RPS12, Small ribosomal subunit protein eS12 in Homo sapiens (entries 1 to 264 of 1322)

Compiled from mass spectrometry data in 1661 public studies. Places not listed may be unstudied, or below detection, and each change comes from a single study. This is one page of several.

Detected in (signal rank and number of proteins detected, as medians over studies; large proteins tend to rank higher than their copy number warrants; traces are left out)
• IMR-90 cells  rank 7 of 7500 (1 study)
• OV81.2 cells  rank 35 of 7200 (1 study)
• teratoma  rank 27 of 3400 (1 study)
• OV231 cells  rank 43 of 7200 (1 study)
• NLF cells  rank 33 of 3600 (1 study)
• SK-N-BE(2)-C cells  rank 48 of 4700 (1 study)
• B-ALL cells  rank 32 of 1800 (1 study)
• HMEC-1 cells  rank 45 of 3300 (1 study)
• PEO1 cells  rank 64 of 6300 (1 study)
• lymphoma cell lines  rank 78 of 9100 (1 study)
• MEG-01 cells  rank 70 of 7300 (2 studies, 12 to 130)
• Huh-7 Lunet cells  rank 43 of 2700 (1 study)
• NBL-S cells  rank 52 of 3900 (1 study)
• 143B cells  rank 58 of 4500 (1 study)
• VL-17A cells  rank 70 of 6100 (1 study)
• A549-ACE2 cells (Homo sapiens with Severe acute respiratory syndrome-related coronavirus)  rank 71 of 5700 (1 study)
• HEK293T cells (Homo sapiens with Severe acute respiratory syndrome coronavirus 2)  rank 71 of 5200 (1 study)
• QBI-293 cells  rank 83 of 7000 (1 study)
• hepatic progenitor cells  rank 58 of 3400 (1 study)
• OCI cells  rank 56 of 2900 (1 study)
• Flp-In T-REx 293 cells  rank 96 of 8300 (1 study)
• SK-BR-3 cells  rank 79 of 5600 (3 studies, 43 to 410)
• endothelial colony forming cells  rank 98 of 8300 (1 study)
• aortic smooth muscle cells  rank 82 of 5300 (1 study)
• Huh7 cells (Homo sapiens with Zika virus)  rank 50 of 1800 (1 study)
• pancreatic cancer cell lines  rank 71 of 3500 (1 study)
• ChiPS4 cells  rank 75 of 3900 (1 study)
• double-positive cells  rank 95 of 5800 (1 study)
• neurons  rank 97 of 5800 (1 study)
• Huh7 cells (Homo sapiens with Poliovirus)  rank 55 of 1800 (1 study)
• colon cancer cells  rank 100 of 6100 (1 study)
• HK-2 cells  rank 92 of 4600 (2 studies, 49 to 130)
• OVCAR-3 cells  rank 120 of 7300 (3 studies, 46 to 290)
• activated CD4+ T cells  rank 81 of 3400 (1 study)
• ES-2 cells  rank 99 of 4800 (1 study)
• SNU-423 cells  rank 120 of 6600 (1 study)
• Huh7 cells (Homo sapiens with Dengue virus)  rank 62 of 1800 (1 study)
• IMR-32 cells  rank 82 of 3200 (1 study)
• HMC3 cells  rank 130 of 8100 (2 studies, 120 to 140)
• OMM2.5 cells  rank 85 of 3400 (1 study)
• Huh7 xenograft tumor (Homo sapiens with Mus musculus)  rank 98 of 4400 (1 study)
• gingival fibroblasts (Homo sapiens with Human alphaherpesvirus 1)  rank 110 of 5200 (1 study)
• epidermis of skin equivalent  rank 91 of 3700 (1 study)
• A2780 cells  rank 120 of 6100 (4 studies, 29 to 210)
• mammary xenograft tumor (Homo sapiens with Mus musculus)  rank 140 of 8100 (1 study)
• skin organoid epidermis  rank 130 of 7100 (1 study)
• BE(2)-C cells  rank 110 of 5400 (2 studies, 81 to 140)
• Hep3B2.1-7 cells  rank 120 of 6600 (1 study)
• induced regulatory T cells  rank 91 of 3500 (1 study)
• adipose-derived stem cells  rank 86 of 3100 (1 study)
• neuroepithelial stem cells  rank 90 of 3200 (1 study)
• HUVEC-CS cells  rank 120 of 5900 (1 study)
• HPDE cells  rank 81 of 2500 (1 study)
• HEK293A cells  rank 110 of 4400 (1 study)
• MV4-11 cells  rank 130 of 6300 (6 studies, 54 to 270)
• telencephalic organoids  rank 120 of 5900 (1 study)
• mesangial cells  rank 140 of 6800 (1 study)
• RPMI-8226 cells  rank 120 of 4900 (3 studies, 110 to 170)
• A431 cells  rank 130 of 6200 (4 studies, 120 to 180)
• NCI-H1650 cells  rank 96 of 3300 (1 study)
• hepatocyte-like cells  rank 96 of 3300 (1 study)
• pluripotent stem cells  rank 130 of 5600 (1 study)
• C1R cells  rank 80 of 2200 (1 study)
• MOLT-16 cells  rank 99 of 3400 (1 study)
• Merkel cell carcinoma xenograft tumor (Homo sapiens with Mus musculus)  rank 180 of 11000 (1 study)
• BT40 cells  rank 120 of 4600 (1 study)
• A549-ACE2 cells (Homo sapiens with Severe acute respiratory syndrome coronavirus 2)  rank 130 of 5700 (3 studies, 80 to 3200)
• EA.hy926 cells  rank 160 of 7900 (2 studies, 140 to 170)
• A431/CCKBR cells  rank 100 of 3500 (1 study)
• lung microvascular endothelial cells  rank 120 of 4600 (1 study)
• lentoid bodies  rank 170 of 8700 (1 study)
• HEK293 Flp-In cells  rank 160 of 8400 (1 study)
• JHOC-5 cells  rank 150 of 6900 (2 studies, 130 to 170)
• bone marrow mesenchymal progenitor cells  rank 110 of 3500 (1 study)
• OPM-2 cells  rank 160 of 8100 (1 study)
• HD-MB03 cells  rank 120 of 4300 (2 studies, 81 to 160)
• leukemic stem/progenitor cells  rank 160 of 7800 (1 study)
• HT-29 cells  rank 160 of 7100 (6 studies, 84 to 720)
• mobilized peripheral blood CD34+ cells  rank 170 of 8300 (1 study)
• Flp-In 293 cells  rank 160 of 7700 (1 study)
• DU145 cells  rank 150 of 6200 (2 studies, 130 to 170)
• jejunal enteroids  rank 160 of 6700 (1 study)
• HEK293T cells (Homo sapiens with Human immunodeficiency virus 2)  rank 55 of 820 (1 study)
• SK-MEL-147 cells  rank 170 of 8000 (1 study)
• H460 cells  rank 130 of 4800 (2 studies, 130 to 140)
• H4 neuroglioma cells  rank 110 of 3500 (1 study)
• patient-derived glioblastoma cells  rank 120 of 4100 (1 study)
• pancreatic cancer cells  rank 160 of 6300 (3 studies, 120 to 1100)
• HAP1 cells  rank 170 of 7000 (12 studies, middle half 130 to 290)
• MOLM-13 cells  rank 140 of 4800 (4 studies, 52 to 290)
• LUHMES cells  rank 140 of 4700 (2 studies, 130 to 150)
• BLM cells  rank 180 of 7700 (1 study)
• LP-1 cells  rank 180 of 8100 (1 study)
• CCRF-CEM cells  rank 120 of 3600 (1 study)
• alveolar type 2 epithelial cells  rank 100 of 2600 (1 study)
• IGROV1 cells  rank 150 of 5200 (1 study)
• AC16 cells  rank 170 of 6500 (2 studies, 140 to 190)
• kidney organoids  rank 130 of 3800 (2 studies, 120 to 140)
• SD-1 cells  rank 160 of 5700 (1 study)
• blastocyst  rank 160 of 5800 (1 study)
• H1299 cells  rank 180 of 7300 (3 studies, 59 to 270)
• A549-ACE2 cells  rank 160 of 5700 (3 studies, 79 to 3300)
• HCT-15 cells  rank 160 of 5900 (2 studies, 69 to 260)
• H9 embryonic stem cells  rank 140 of 4600 (1 study)
• ECRF24 cells  rank 120 of 3300 (1 study)
• trophectoderm-like cells  rank 200 of 8600 (1 study)
• induced pluripotent stem cells  rank 180 of 7000 (20 studies, middle half 88 to 290)
• naive T cells  rank 160 of 5400 (1 study)
• DKFZ-BT40 cells  rank 160 of 5600 (1 study)
• A375 cells  rank 160 of 5600 (16 studies, middle half 120 to 240)
• SaOS-2 cells  rank 160 of 5400 (2 studies, 56 to 260)
• HEK293T cells (Homo sapiens with Human immunodeficiency virus 1)  rank 61 of 800 (1 study)
• NIH:OVCAR-3 cells  rank 150 of 4900 (1 study)
• ACHN cells  rank 130 of 3400 (1 study)
• brain endothelial cells  rank 200 of 8500 (1 study)
• LS174T cells  rank 150 of 4700 (2 studies, 120 to 180)
• neural progenitor cells  rank 170 of 5700 (5 studies, 110 to 240)
• LM3 cells  rank 160 of 5300 (1 study)
• iPSC-derived myoblasts  rank 170 of 5700 (1 study)
• LN-229 cells  rank 100 of 2000 (2 studies, 68 to 130)
• SU-DIPGXIII cells  rank 120 of 2600 (1 study)
• JeKo-1 cells  rank 170 of 5500 (1 study)
• AGS cells  rank 160 of 5300 (3 studies, 150 to 240)
• LPS141 cells  rank 180 of 6600 (1 study)
• WaGa cells (Homo sapiens with Merkel cell polyomavirus)  rank 150 of 4200 (1 study)
• HEK293 cells  rank 170 of 5500 (52 studies, middle half 100 to 240)
• EBC-1 cells  rank 160 of 5000 (2 studies, 64 to 260)
• SW48 cells  rank 130 of 3400 (1 study)
• bone marrow leukemic blasts  rank 110 of 2200 (1 study)
• QH cells  rank 140 of 3500 (1 study)
• tumor pericytes  rank 180 of 5600 (1 study)
• RD cells  rank 210 of 7700 (2 studies, 190 to 220)
• NCI-H23 cells  rank 170 of 5400 (2 studies, 130 to 220)
• PANC-1 cells  rank 170 of 5300 (9 studies, middle half 140 to 220)
• cardiac endothelial cells  rank 220 of 8400 (1 study)
• HPAF-II cells  rank 150 of 3800 (2 studies, 130 to 170)
• RPTEC/TERT1 cells  rank 140 of 3300 (2 studies)
• OCI-AML2 cells  rank 170 of 5200 (2 studies, 110 to 240)
• Jurkat cells  rank 180 of 5600 (19 studies, middle half 88 to 200)
• fibroblasts  rank 180 of 5700 (6 studies, 85 to 820)
• kidney endothelial cells  rank 220 of 8500 (1 study)
• DLD-1 cells  rank 150 of 3800 (9 studies, middle half 110 to 210)
• OCI-AML3 cells  rank 160 of 4300 (3 studies, 100 to 180)
• BJ-5ta cells  rank 200 of 6400 (1 study)
• KMS-34 cells  rank 170 of 4700 (1 study)
• HEK293T cells  rank 170 of 4900 (49 studies, middle half 92 to 340)
• EOL-1 cells  rank 190 of 5900 (1 study)
• HEL cells  rank 180 of 5500 (1 study)
• NCI-H2030 cells  rank 190 of 5600 (2 studies, 180 to 190)
• bone marrow mesenchymal stromal cells  rank 170 of 4800 (2 studies, 130 to 220)
• hESC-derived organoids  rank 210 of 7200 (1 study)
• HEL92.1.7 cells  rank 190 of 5800 (1 study)
• PEER cells  rank 150 of 3400 (1 study)
• NT2-D1 cells  rank 180 of 4800 (1 study)
• lung endothelial cells  rank 240 of 8500 (1 study)
• iPSC-derived midbrain dopaminergic neurons  rank 210 of 6800 (2 studies, 94 to 330)
• SK-OV-3 cells  rank 150 of 3400 (6 studies, 14 to 340)
• gastric cancer cell lines  rank 220 of 7500 (1 study)
• cholangiocytes  rank 220 of 7500 (1 study)
• synovial fibroblasts  rank 160 of 4100 (2 studies, 160 to 170)
• SUIT-2 cells  rank 120 of 2300 (2 studies, 110 to 140)
• HFF-1 cells  rank 180 of 4700 (4 studies, 75 to 290)
• head and neck squamous cell carcinoma tumor  rank 250 of 9200 (1 study)
• HBEC3-KT cells  rank 180 of 4600 (1 study)
• H1975 cells  rank 140 of 3000 (1 study)
• memory T cells  rank 190 of 5500 (1 study)
• P12-ICHIKAWA cells  rank 150 of 3300 (1 study)
• MM6 cells  rank 200 of 5900 (1 study)
• bone marrow reticulocytes  rank 110 of 1700 (1 study)
• liver endothelial cells  rank 240 of 8400 (1 study)
• KGN cells  rank 170 of 4100 (3 studies, 160 to 330)
• Huh7 cells  rank 210 of 6500 (14 studies, middle half 100 to 430)
• UT-7 cells  rank 200 of 5900 (1 study)
• embryonic stem cells  rank 220 of 7100 (6 studies, 36 to 960)
• neural stem cells  rank 240 of 8400 (2 studies, 190 to 300)
• KG-1 cells  rank 210 of 6000 (1 study)
• Ramos cells  rank 180 of 4500 (5 studies, 110 to 190)
• HSB-2 cells  rank 160 of 3300 (1 study)
• frontal lobe  rank 150 of 3000 (1 study)
• HL-60 cells  rank 180 of 4600 (6 studies, 45 to 540)
• microglia  rank 230 of 7200 (1 study)
• SW480 cells  rank 220 of 6500 (9 studies, middle half 180 to 250)
• Mono-Mac-6 cells  rank 210 of 6000 (1 study)
• A375R cells  rank 200 of 5600 (1 study)
• ALL-SIL cells  rank 160 of 3300 (1 study)
• CD34+ hematopoietic stem/progenitor cells  rank 230 of 7000 (1 study)
• OE33 cells  rank 180 of 4600 (2 studies, 84 to 280)
• Caki-1 cells  rank 130 of 2200 (3 studies, 110 to 210)
• blood outgrowth endothelial cells  rank 250 of 8300 (1 study)
• PLB-985 cells  rank 210 of 5900 (1 study)
• KARPAS-45 cells  rank 160 of 3400 (1 study)
• U1 cells (Homo sapiens with Human immunodeficiency virus 1)  rank 220 of 6400 (1 study)
• NCI-H660 cells  rank 270 of 9500 (1 study)
• bone marrow stromal stem cells  rank 170 of 3700 (1 study)
• iPSC-derived midbrain progenitor cells  rank 230 of 6700 (1 study)
• PL-21 cells  rank 210 of 5700 (1 study)
• WPMY-1 cells  rank 150 of 3100 (1 study)
• HCT116 cells  rank 200 of 5100 (34 studies, middle half 130 to 350)
• differentiated neurons  rank 160 of 3200 (1 study)
• WM239A cells  rank 240 of 7200 (1 study)
• HFE145 cells  rank 140 of 2400 (1 study)
• SK-N-SH cells (Homo sapiens with West Nile virus)  rank 160 of 3200 (1 study)
• SW620 cells  rank 200 of 5000 (6 studies, 61 to 500)
• OVSAHO cells  rank 200 of 5000 (1 study)
• enteroids  rank 220 of 6300 (1 study)
• H4 cells  rank 200 of 5100 (1 study)
• AMO-1 cells  rank 180 of 3900 (2 studies, 160 to 190)
• MM.1S cells  rank 210 of 5600 (8 studies, middle half 120 to 320)
• pancreatic ductal adenocarcinoma cells  rank 110 of 1400 (1 study)
• SKM-1 cells  rank 220 of 6000 (1 study)
• keratinocytes  rank 180 of 4100 (6 studies, 85 to 520)
• dermal fibroblasts  rank 210 of 5300 (10 studies, middle half 120 to 280)
• SCaBER cells  rank 210 of 5400 (1 study)
• OCI-AML5 cells  rank 220 of 5900 (1 study)
• U-87 MG cells  rank 210 of 5200 (4 studies, 140 to 1300)
• SK-N-SH cells (Homo sapiens with Japanese encephalitis virus)  rank 160 of 3200 (1 study)
• SH-SY5Y cells  rank 250 of 7100 (16 studies, middle half 160 to 340)
• CaOV3 cells  rank 210 of 5000 (1 study)
• mesenchymal stem cells  rank 200 of 4800 (4 studies, 160 to 790)
• NCH82 cells  rank 150 of 2600 (1 study)
• MCF7 cells  rank 190 of 4200 (37 studies, middle half 120 to 380)
• iPSC-derived dopaminergic neurons  rank 280 of 8800 (1 study)
• aortic endothelial cells  rank 230 of 6100 (2 studies, 180 to 290)
• skin fibroblasts  rank 180 of 3800 (9 studies, middle half 160 to 440)
• cultured cancer cells  rank 270 of 8300 (1 study)
• RC-K8 cells  rank 260 of 7800 (1 study)
• THP-1 cells (Homo sapiens with Semliki Forest virus)  rank 210 of 4900 (1 study)
• SUP-T1 cells  rank 160 of 2700 (2 studies, 100 to 210)
• HPNE cells  rank 160 of 2600 (2 studies, 130 to 180)
• PeTa cells  rank 180 of 3700 (1 study)
• LS180 cells  rank 320 of 11000 (1 study)
• SK-N-SH cells  rank 180 of 3300 (1 study)
• LOUCY cells  rank 180 of 3600 (1 study)
• SK-MEL-2 cells  rank 250 of 6600 (1 study)
• MIA PaCa-2 cells  rank 220 of 5100 (13 studies, middle half 150 to 310)
• SIG-M5 cells  rank 230 of 5800 (1 study)
• MKL-1 cells (Homo sapiens with Merkel cell polyomavirus)  rank 190 of 3900 (1 study)
• hTERT RPE-1 cells  rank 260 of 7100 (3 studies, 120 to 390)
• DKFZ-BT66 cells  rank 230 of 5700 (1 study)
• T-ALL cells  rank 210 of 4800 (2 studies, 62 to 370)
• peripheral blood leukemia cells  rank 230 of 5600 (3 studies, 200 to 380)
• BeWo b30 cells  rank 200 of 4000 (1 study)
• SNU-475 cells  rank 100 of 1000 (1 study)
• H441 cells  rank 270 of 7600 (3 studies, 150 to 390)
• HaCaT cells  rank 150 of 2300 (10 studies, middle half 98 to 180)
• meibomian gland carcinoma cells  rank 190 of 3800 (1 study)
• coronary artery endothelial cells  rank 200 of 3900 (4 studies, 73 to 490)
• DAOY cells  rank 240 of 5900 (2 studies, 120 to 360)
• T-REx-293 cells  rank 270 of 7100 (2 studies, 110 to 430)
• SeAx cells  rank 190 of 3500 (1 study)
• N/TERT keratinocytes  rank 220 of 4700 (1 study)
• differentiated SH-SY5Y cells  rank 120 of 1300 (1 study)
• PL45 cells  rank 160 of 2500 (1 study)
• liver sinusoidal endothelial cells  rank 270 of 6800 (1 study)
• CD34+ bone marrow cells  rank 210 of 4100 (1 study)
• KURAMOCHI cells  rank 230 of 5100 (1 study)
• HCC1937 cells  rank 210 of 4100 (1 study)
• fibroblasts (Homo sapiens with Human betaherpesvirus 5)  rank 270 of 6900 (1 study)
• PC-3 cells  rank 250 of 5800 (10 studies, middle half 190 to 470)
• A549 cells  rank 260 of 6200 (31 studies, middle half 170 to 420)
• iPSC-derived cardiomyocyte differentiation culture  rank 220 of 4400 (1 study)
• RCC4 cells  rank 260 of 6300 (1 study)
• prostate cancer cells  rank 280 of 7100 (3 studies, 260 to 540)
• HepG2 cells  rank 250 of 5800 (21 studies, middle half 200 to 380)